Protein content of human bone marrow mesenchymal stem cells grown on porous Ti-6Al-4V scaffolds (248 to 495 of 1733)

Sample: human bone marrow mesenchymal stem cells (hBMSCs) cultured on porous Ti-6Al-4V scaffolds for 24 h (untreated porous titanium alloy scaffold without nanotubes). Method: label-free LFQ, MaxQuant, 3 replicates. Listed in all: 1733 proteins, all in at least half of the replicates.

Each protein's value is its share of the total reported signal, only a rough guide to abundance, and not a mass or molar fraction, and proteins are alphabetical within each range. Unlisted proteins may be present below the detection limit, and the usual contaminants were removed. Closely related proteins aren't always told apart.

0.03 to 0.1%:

| Symbol | Protein |
| --- | --- |
| ACAT1 | Acetyl-CoA acetyltransferase, mitochondrial |
| ACTR1A | Alpha-centractin |
| ADRM1 | Proteasomal ubiquitin receptor ADRM1 |
| AHCY | Adenosylhomocysteinase |
| AHNAK | Neuroblast differentiation-associated protein AHNAK |
| AK1 | Adenylate kinase isoenzyme 1 |
| AK2 | Adenylate kinase 2, mitochondrial |
| AKR1B1 | Aldo-keto reductase family 1 member B1 |
| ALDH1A3 | Retinaldehyde dehydrogenase 3 |
| ALDOC | Fructose-bisphosphate aldolase C |
| ANP32B | Acidic leucine-rich nuclear phosphoprotein 32 family member B |
| ANXA11 | Annexin A11 |
| ARHGAP1 | Rho GTPase-activating protein 1 |
| ARL3 | ADP-ribosylation factor-like protein 3 |
| ARPC2 | Actin-related protein 2/3 complex subunit 2 |
| ATP5PB | ATP synthase peripheral stalk subunit b, mitochondrial |
| ATP5PO | ATP synthase peripheral stalk subunit OSCP, mitochondrial |
| ATP6V0C | V-type proton ATPase 16 kDa proteolipid subunit c |
| ATP6V1E1 | V-type proton ATPase subunit E 1 |
| BAG2 | BAG family molecular chaperone regulator 2 |
| BAX | Apoptosis regulator BAX |
| BCAT1 | Branched-chain-amino-acid aminotransferase, cytosolic |
| BSG | Basigin |
| BUB3 | Mitotic checkpoint protein BUB3 |
| CACYBP | Calcyclin-binding protein |
| CALM3/CALM2/CALM1 | Calmodulin-3 |
| CAPG | Macrophage-capping protein |
| CAPZA1 | F-actin-capping protein subunit alpha-1 |
| CAV1 | Caveolin-1 |
| CAVIN1 | Caveolae-associated protein 1 |
| CCT2 | T-complex protein 1 subunit beta |
| CCT4 | T-complex protein 1 subunit delta |
| CCT6A | T-complex protein 1 subunit zeta |
| CCT7 | T-complex protein 1 subunit eta |
| CCT8 | T-complex protein 1 subunit theta |
| CLNS1A | Methylosome subunit pICln |
| CLTA | Clathrin light chain A |
| CNPY2 | Protein canopy homolog 2 |
| COL1A1 | Collagen alpha-1(I) chain |
| COL1A2 | Collagen alpha-2(I) chain |
| COPE | Coatomer subunit epsilon |
| COPZ1 | Coatomer subunit zeta-1 |
| CORO1C | Coronin-1C |
| CTSA | Lysosomal protective protein |
| CTSB | Cathepsin B |
| CTSD | Cathepsin D |
| CYCS | Cytochrome c |
| DDAH2 | Putative hydrolase DDAH2 |
| DDOST | Dolichyl-diphosphooligosaccharide--protein glycosyltransferase 48 kDa subunit |
| DECR1 | 2,4-dienoyl-CoA reductase [(3E)-enoyl-CoA-producing], mitochondrial |
| DENR | Density-regulated protein |
| DLST | Dihydrolipoyllysine-residue succinyltransferase component of 2-oxoglutarate dehydrogenase complex, mitochondrial |
| DPYSL2 | Dihydropyrimidinase-related protein 2 |
| DSTN | Destrin |
| ECHS1 | Enoyl-CoA hydratase, mitochondrial |
| EEF1B2 | Elongation factor 1-beta |
| EEF1G | Elongation factor 1-gamma |
| EEF2 | Elongation factor 2 |
| EIF2S1 | Eukaryotic translation initiation factor 2 subunit 1 |
| EIF3G | Eukaryotic translation initiation factor 3 subunit G |
| ESD | S-formylglutathione hydrolase |
| ETFA | Electron transfer flavoprotein subunit alpha, mitochondrial |
| ETFB | Electron transfer flavoprotein subunit beta |
| FAHD1 | Oxaloacetate tautomerase FAHD1, mitochondrial |
| FASN | Fatty acid synthase |
| FDPS | Farnesyl pyrophosphate synthase |
| FH | Fumarate hydratase, mitochondrial |
| FKBP10 | Peptidyl-prolyl cis-trans isomerase FKBP10 |
| FKBP1A | Peptidyl-prolyl cis-trans isomerase FKBP1A |
| FKBP2 | Peptidyl-prolyl cis-trans isomerase FKBP2 |
| FKBP9 | Peptidyl-prolyl cis-trans isomerase FKBP9 |
| FLNC | Filamin-C |
| FN1 | Fibronectin |
| FTH1 | Ferritin heavy chain |
| G3BP2 | Ras GTPase-activating protein-binding protein 2 |
| GARS1 | Glycine--tRNA ligase |
| GDI2 | Rab GDP dissociation inhibitor beta |
| GLUD1 | Glutamate dehydrogenase 1, mitochondrial |
| GNAI2 | Guanine nucleotide-binding protein G(i) subunit alpha-2 |
| GOT2 | Aspartate aminotransferase, mitochondrial |
| GPX8 | Probable glutathione peroxidase 8 |
| GSN | Gelsolin |
| GSTK1 | Glutathione S-transferase kappa 1 |
| GSTM2 | Glutathione S-transferase Mu 2 |
| GSTM3 | Glutathione S-transferase Mu 3 |
| H1-2 | Histone H1.2 |
| H2AC18/H2AC11/H2AC14/… | Histone H2A type 2-A |
| H2BC13/H2BC9/H2BC15/… | Histone H2B type 1-L |
| HEXB | Beta-hexosaminidase subunit beta |
| HMOX1 | Heme oxygenase 1 |
| HNRNPD | Heterogeneous nuclear ribonucleoprotein D0 |
| HNRNPH1 | Heterogeneous nuclear ribonucleoprotein H |
| HNRNPK | Heterogeneous nuclear ribonucleoprotein K |
| HSD17B10 | 3-hydroxyacyl-CoA dehydrogenase type-2 |
| HSD17B12 | Very-long-chain 3-oxoacyl-CoA reductase |
| HSP90AA1 | Heat shock protein HSP 90-alpha |
| HSPA1A/HSPA1B | Heat shock 70 kDa protein 1A |
| IDI1 | Isopentenyl-diphosphate Delta-isomerase 1 |
| ITGA5 | Integrin alpha-5 |
| KRT8 | Keratin, type II cytoskeletal 8 |
| LAMTOR1 | Ragulator complex protein LAMTOR1 |
| LAPTM4A | Lysosomal-associated transmembrane protein 4A |
| LMAN1 | Protein ERGIC-53 |
| LRRC59 | Leucine-rich repeat-containing protein 59 |
| MAP1B | Microtubule-associated protein 1B |
| MAP1LC3B2/MAP1LC3B | Microtubule-associated protein 1 light chain 3 beta 2 |
| MAP4 | Microtubule-associated protein 4 |
| MAT2A | S-adenosylmethionine synthase isoform type-2 |
| MDH1 | Malate dehydrogenase, cytoplasmic |
| MPST | 3-mercaptopyruvate sulfurtransferase |
| MTAP | S-methyl-5'-thioadenosine phosphorylase |
| MTPN | Myotrophin |
| MVP | Major vault protein |
| MYL9 | Myosin regulatory light polypeptide 9 |
| NANS | N-acetylneuraminate-9-phosphate synthase |
| NARS1 | Asparagine--tRNA ligase, cytoplasmic |
| NDUFS3 | NADH dehydrogenase [ubiquinone] iron-sulfur protein 3, mitochondrial |
| NIPSNAP1 | Protein NipSnap homolog 1 |
| NME1 | Nucleoside diphosphate kinase A |
| NPM1 | Nucleophosmin |
| NQO1 | NAD(P)H dehydrogenase [quinone] 1 |
| OAT | Ornithine aminotransferase, mitochondrial |
| OGA | Protein O-GlcNAcase |
| OLA1 | Obg-like ATPase 1 |
| P4HA1 | Prolyl 4-hydroxylase subunit alpha-1 |
| P4HA2 | Prolyl 4-hydroxylase subunit alpha-2 |
| PA2G4 | Proliferation-associated protein 2G4 |
| PABPC1 | Polyadenylate-binding protein 1 |
| PARK7 | Parkinson disease protein 7 |
| PCBP1 | Poly(rC)-binding protein 1 |
| PCMT1 | Protein-L-isoaspartate(D-aspartate) O-methyltransferase |
| PDIA4 | Protein disulfide-isomerase A4 |
| PDLIM2 | PDZ and LIM domain protein 2 |
| PDLIM4 | PDZ and LIM domain protein 4 |
| PDLIM5 | PDZ and LIM domain protein 5 |
| PDXK | Pyridoxal kinase |
| PEA15 | Astrocytic phosphoprotein PEA-15 |
| PEBP1 | Phosphatidylethanolamine-binding protein 1 |
| PFN2 | Profilin-2 |
| PGD | 6-phosphogluconate dehydrogenase, decarboxylating |
| PGM3 | Phosphoacetylglucosamine mutase |
| PGRMC2 | Membrane-associated progesterone receptor component 2 |
| PHGDH | D-3-phosphoglycerate dehydrogenase |
| PLOD2 | Procollagen-lysine,2-oxoglutarate 5-dioxygenase 2 |
| PPP6C | Serine/threonine-protein phosphatase 6 catalytic subunit |
| PSAT1 | Phosphoserine aminotransferase |
| PSMA3 | Proteasome subunit alpha type-3 |
| PSMA5 | Proteasome subunit alpha type-5 |
| PSMA6 | Proteasome subunit alpha type-6 |
| PSMA7 | Proteasome subunit alpha type-7 |
| PSMB1 | Proteasome subunit beta type-1 |
| PSMB3 | Proteasome subunit beta type-3 |
| PSMB4 | Proteasome subunit beta type-4 |
| PSMB5 | Proteasome subunit beta type-5 |
| PSMC1 | 26S proteasome regulatory subunit 4 |
| PSMC5 | 26S proteasome regulatory subunit 8 |
| PSMC6 | 26S proteasome regulatory subunit 10B |
| PSMD6 | 26S proteasome non-ATPase regulatory subunit 6 |
| PSMD9 | 26S proteasome non-ATPase regulatory subunit 9 |
| PSME1 | Proteasome activator complex subunit 1 |
| PSME2 | Proteasome activator complex subunit 2 |
| PSPH | Phosphoserine phosphatase |
| PTBP1 | Polypyrimidine tract-binding protein 1 |
| PTGR1 | Prostaglandin reductase 1 |
| PTTG1IP | Pituitary tumor-transforming gene 1 protein-interacting protein |
| RAB10 | Ras-related protein Rab-10 |
| RAB11B/RAB11A | Ras-related protein Rab-11B |
| RAB14 | Ras-related protein Rab-14 |
| RAB1A | Ras-related protein Rab-1A |
| RAB1B/RAB1C | Ras-related protein Rab-1B |
| RAB2A | Ras-related protein Rab-2A |
| RAC1 | Ras-related C3 botulinum toxin substrate 1 |
| RALB | Ras-related protein Ral-B |
| RANBP1 | Ran-specific GTPase-activating protein |
| RANBP6 | Ran-binding protein 6 |
| RBM3 | RNA-binding protein 3 |
| RCN1 | Reticulocalbin-1 |
| REEP5 | Receptor expression-enhancing protein 5 |
| RHOA | Transforming protein RhoA |
| RHOG | Rho-related GTP-binding protein RhoG |
| RPA1 | Replication protein A 70 kDa DNA-binding subunit |
| RPL10 | Large ribosomal subunit protein uL16 |
| RPL13A/RPL13AP3 | Large ribosomal subunit protein uL13 |
| RPL15 | Large ribosomal subunit protein eL15 |
| RPL17 | Large ribosomal subunit protein uL22 |
| RPL18A | Large ribosomal subunit protein eL20 |
| RPL21 | Large ribosomal subunit protein eL21 |
| RPL23 | Large ribosomal subunit protein uL14 |
| RPL3 | Large ribosomal subunit protein uL3 |
| RPL30 | Large ribosomal subunit protein eL30 |
| RPL35A | Large ribosomal subunit protein eL33 |
| RPL36 | Large ribosomal subunit protein eL36 |
| RPL5 | Large ribosomal subunit protein uL18 |
| RPL9 | Large ribosomal subunit protein uL6 |
| RPN1 | Dolichyl-diphosphooligosaccharide--protein glycosyltransferase subunit 1 |
| RRBP1 | Ribosome-binding protein 1 |
| RTN4 | Reticulon-4 |
| S100A10 | Protein S100-A10 |
| SDCBP | Syntenin-1 |
| SEPTIN9 | Septin-9 |
| SERPINE1 | Plasminogen activator inhibitor 1 |
| SERPINE2 | Glia-derived nexin |
| SLC25A1 | Tricarboxylate transport protein, mitochondrial |
| SLC25A24 | Mitochondrial adenyl nucleotide antiporter SLC25A24 |
| SLC25A3 | Solute carrier family 25 member 3 |
| SLC25A5 | ADP/ATP translocase 2 |
| SLC3A2 | Amino acid transporter heavy chain SLC3A2 |
| SND1 | Staphylococcal nuclease domain-containing protein 1 |
| SNRPA1 | U2 small nuclear ribonucleoprotein A' |
| SNRPB/SNRPN | Small nuclear ribonucleoprotein-associated proteins B and B' |
| SNRPD3 | Small nuclear ribonucleoprotein Sm D3 |
| SNX3 | Sorting nexin-3 |
| SQSTM1 | Sequestosome-1 |
| SRI | Sorcin |
| SRP19 | Signal recognition particle 19 kDa protein |
| SRSF1 | Serine/arginine-rich splicing factor 1 |
| SRSF3 | Serine/arginine-rich splicing factor 3 |
| SSR1 | Translocon-associated protein subunit alpha |
| SSR3 | Translocon-associated protein subunit gamma |
| STMN1 | Stathmin |
| STOM | Stomatin |
| STX12 | Syntaxin-12 |
| STX8 | Syntaxin-8 |
| TBCB | Tubulin-folding cofactor B |
| TCP1 | T-complex protein 1 subunit alpha |
| TFRC | Transferrin receptor protein 1 |
| TMED2 | Transmembrane emp24 domain-containing protein 2 |
| TMED9 | Transmembrane emp24 domain-containing protein 9 |
| TMOD3 | Tropomodulin-3 |
| TMX1 | Thioredoxin-related transmembrane protein 1 |
| TOLLIP | Toll-interacting protein |
| TP53I3 | Quinone oxidoreductase PIG3 |
| TPM2 | Tropomyosin beta chain |
| TPT1 | Translationally-controlled tumor protein |
| TSC2 | Tuberin |
| TST | Thiosulfate sulfurtransferase |
| TUFM | Elongation factor Tu, mitochondrial |
| TXNRD1 | Thioredoxin reductase 1, cytoplasmic |
| UBA1 | Ubiquitin-like modifier-activating enzyme 1 |
| UBE2V1/UBE2V2 | Ubiquitin-conjugating enzyme E2 variant 1 |
| UBFD1 | Ubiquitin domain-containing protein UBFD1 |
| UGP2 | UTP--glucose-1-phosphate uridylyltransferase |
| VAMP3/VAMP2 | Vesicle-associated membrane protein 3 |
| VASP | Vasodilator-stimulated phosphoprotein |
| VCL | Vinculin |
| VCP | Transitional endoplasmic reticulum ATPase |
| WARS1 | Tryptophan--tRNA ligase, cytoplasmic |
| WDR1 | WD repeat-containing protein 1 |